== fpr (Flavodoxin/ferredoxin--NADP reductase), Escherichia coli [P28861] ==

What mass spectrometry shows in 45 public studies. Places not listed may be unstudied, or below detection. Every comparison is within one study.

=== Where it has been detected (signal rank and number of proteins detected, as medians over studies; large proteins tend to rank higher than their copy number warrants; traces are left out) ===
  adhered cells; rank 700 of 1000 (1 study)
  cultured cells; rank 1000 of 2000 (38 studies, middle half 800 to 1200)
  cultured cells (Escherichia coli with Piromyces finnis); rank 940 of 1600 (1 study)
  cultured cells (Escherichia coli with Escherichia phage hildybeyeler); rank 1200 of 2400 (1 study)
  biofilm; rank 1300 of 2400 (1 study)

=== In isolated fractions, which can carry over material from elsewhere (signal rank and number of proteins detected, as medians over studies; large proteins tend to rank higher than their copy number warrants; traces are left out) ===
  cultured cells, soluble fraction; rank 610 of 2100 (1 study)

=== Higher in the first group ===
  CP4-57 prophage deletion vs wild type, mid-log in LB [Escherichia coli BW25113 cultures]: 1.8-fold (n=3)
  ssrA deletion vs wild type, mid-log in LB [Escherichia coli BW25113 cultures]: 1.9-fold (n=3)
  CP4-57 prophage deletion vs wild type, both with pMW118 vector [Escherichia coli BW25113 cultures carrying the pMW118 vector]: 1.9-fold (n=3)
  ssrA deletion vs wild type, both with pMW118 vector [Escherichia coli BW25113 cultures carrying the pMW118 vector]: 1.9-fold (n=3); this study has 2 more such comparisons
  fur ryhB double deletion vs wild type, aerobic growth [uropathogenic Escherichia coli CFT073 cells grown in MOPS glucose minimal medium]: 2-fold (n=3)
  fur deletion vs wild type, aerobic growth [Escherichia coli K-12 MG1655 cells grown in MOPS glucose minimal medium]: 1.8-fold (n=3)
  exponential phase vs lag phase [Escherichia coli K-12 DH5α cells grown in M9LB medium]: 1.4-fold (n=3)
  exponential phase vs lag phase [OOPS interphase (protein-RNA adducts) from UV-cross-linked Escherichia coli K-12 DH5α cells grown in M9LB medium]: 1.5-fold (n=3)
  early stationary phase vs exponential phase [OOPS interphase (protein-RNA adducts) from UV-cross-linked Escherichia coli K-12 DH5α cells grown in M9LB medium]: 1.3-fold (n=3)
  nitroxoline-resistant mutant M1 vs wild type [Escherichia coli ATCC 25922 grown to early stationary phase in Mueller-Hinton broth]: 2.2-fold (n=4)

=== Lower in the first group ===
  periplasmic hGH production (Hbp signal peptide) vs empty vector [Escherichia coli W3110 Δrha cells carrying a rhamnose-inducible expression vector, grown in LB]: quantified only in empty vector (n=3)
  periplasmic hGH production (OmpA signal peptide) vs empty vector [Escherichia coli W3110 Δrha cells carrying a rhamnose-inducible expression vector, grown in LB]: quantified only in empty vector (n=3)
  mnmA deletion vs wild type [Escherichia coli BW25113 cells grown anaerobically in LB with nitrate]: 1.6-fold (n=3)
  glucose plus casamino acids vs glucose only, wild type [Escherichia coli BW25113 cells grown in M9 minimal medium]: 1.6-fold (n=3)
  glucose plus casamino acids vs glucose only, argR deletion [Escherichia coli BW25113 cells grown in M9 minimal medium]: 1.7-fold (n=3)
  glucose plus casamino acids vs glucose only, strain LY177 [Escherichia coli cells grown in M9 minimal medium]: 1.7-fold (n=3)